# RRP9 (Ribosomal RNA-processing protein 9), Saccharomyces cerevisiae [Q06506]

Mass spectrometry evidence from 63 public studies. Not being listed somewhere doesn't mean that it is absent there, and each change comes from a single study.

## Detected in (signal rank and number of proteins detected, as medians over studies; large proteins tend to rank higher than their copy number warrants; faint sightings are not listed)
cultured cells [rank 1400 of 3500 (55 studies, middle half 1200 to 1500)]
meiotic cells [rank 1600 of 2600 (1 study)]

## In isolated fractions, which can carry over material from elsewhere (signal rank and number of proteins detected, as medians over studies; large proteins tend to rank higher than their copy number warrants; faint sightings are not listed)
cultured cells, pellet fraction (high molecular weight complexes) [rank 94 of 830 (1 study)]
cultured cells, chromatin [rank 260 of 4300 (2 studies, 250 to 270)]
cultured cells, 78,000 g pellet [rank 400 of 2800 (1 study)]
cultured cells, crude membranes [rank 450 of 3500 (1 study)]
cultured cells, 24,000 g pellet [rank 450 of 3400 (1 study)]
cultured cells, nucleus [rank 500 of 3400 (1 study)]
cultured cells, ribosomes [rank 440 of 1900 (1 study)]
cultured cells, 12,000 g pellet [rank 670 of 3600 (1 study)]
cultured cells, insoluble fraction [rank 590 of 2800 (1 study)]
cultured cells, soluble fraction [rank 660 of 2700 (1 study)]
cultured cells, 6,000 g pellet [rank 1100 of 4000 (1 study)]

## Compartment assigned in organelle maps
nucleus [yeast cells]

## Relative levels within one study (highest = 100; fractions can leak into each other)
fractions of cultured cells: crude membranes 100, ER membranes, Rtn1 immunoisolation 97, whole 56, carbonate-washed membranes 8
fractions of cultured cells: 24,000 g pellet 100, 78,000 g pellet 96, 12,000 g pellet 71, 6,000 g pellet 50, down to cytosol 24

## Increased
2 h recovery vs YPE growth, wild type [Saccharomyces cerevisiae cells]: 1.5× (n=3)

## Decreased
tunicamycin (4 h) vs untreated [wild-type Saccharomyces cerevisiae cells grown in SCD medium]: 2.1× (n=4)
tunicamycin (4 h) vs untreated, in rpn4 deletion cells [wild-type Saccharomyces cerevisiae cells grown in SCD medium]: 1.5× (n=4)
nitrogen limitation (C/N 50) vs carbon limitation [Saccharomyces cerevisiae chemostat cultures at dilution rate 0.2 per hour]: 1.3× (n=2)
heat stress 37 °C for 30 min vs 25 °C, both with bortezomib [Saccharomyces cerevisiae cells in culture, treated with bortezomib]: 1.5× (n=3)
Zeocin vs untreated, in wild-type cells [chromatin fraction of alpha-factor G1-arrested Saccharomyces cerevisiae cells]: 2.6× (n=3)
glycerol-evolved clones vs parental strain, grown in the glycerol evolution medium [diploid wine yeast Saccharomyces cerevisiae cultures grown in the glycerol evolution medium (glycerol, phenylalanine, threonine)]: 1.8× (n=3)
42 °C for 60 min vs 25 °C, Hsf1-depleted Msn2/4-deleted cells [Saccharomyces cerevisiae cells]: 1.8× (n=3)
42 °C for 30 min vs 25 °C, Hsf1-depleted Msn2/4-deleted cells [Saccharomyces cerevisiae anchor-away strain cells]: 1.8× (n=3)
Hsf1 depletion with Msn2/Msn4 deletion vs control strain, at 42 °C for 30 min [Saccharomyces cerevisiae anchor-away strain cells]: 1.7× (n=3)
desiccated and rehydrated soluble fraction vs total lysate [clarified lysate of Saccharomyces cerevisiae BY4742 cells from log-phase culture]: 1.6× (n=3)
8 mM DTT (2 h) vs untreated [whole-cell homogenate of Saccharomyces cerevisiae (strain SSY122) cells grown in SCD medium]: 1.5× (n=3)

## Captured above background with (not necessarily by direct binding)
eGFP-Atg8 pull-down (wild-type Ede1) vs untagged control [anti-GFP pull-downs from rapamycin-treated Saccharomyces cerevisiae cells]: 7.2× (n=4)
eGFP-Atg8 pull-down (Ede1 AIM mutant) vs untagged control [anti-GFP pull-downs from rapamycin-treated Saccharomyces cerevisiae cells]: 9.9× (n=4)
Pwp2-GFP pull-down vs GFP alone, both with empty vector [GFP-Trap pull-downs from baker's yeast cells]: 2.2× (n=4)
Utp18-GFP pull-down vs GFP alone, both with empty vector [GFP-Trap pull-downs from baker's yeast cells]: 2.2× (n=4)

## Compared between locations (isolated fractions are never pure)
pellet vs supernatant fraction, unstressed [high-speed sedimentation fractions of cross-linked lysate of Saccharomyces cerevisiae cells expressing Myc-tagged Tpk3]: 18× higher (n=3)
Elo3-isolated ER membranes vs whole cell lysate [Saccharomyces cerevisiae cells expressing Elo3 bait grown in SCD complete medium]: 7.3× lower (n=3)
Rtn1-isolated ER membranes vs whole cell lysate [Saccharomyces cerevisiae cells expressing Rtn1 bait grown in SCD complete medium]: 6× lower (n=3)

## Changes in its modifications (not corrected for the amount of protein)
S119 phosphorylation (Q06506): rapamycin for 1 h vs untreated, in npr1 deletion cells [Saccharomyces cerevisiae cells grown in synthetic dextrose complete medium]: 2.2× lower (n=3)
S76 phosphorylation (Q06506): rapamycin for 1 h vs untreated, in npr1 deletion cells [Saccharomyces cerevisiae cells grown in synthetic dextrose complete medium]: 1.8× lower (n=3)
S76 phosphorylation (Q06506): nitrogen starvation vs exponential growth, wild type [Saccharomyces cerevisiae wild-type cells grown in synthetic dextrose complete medium]: 2.3× lower (n=6)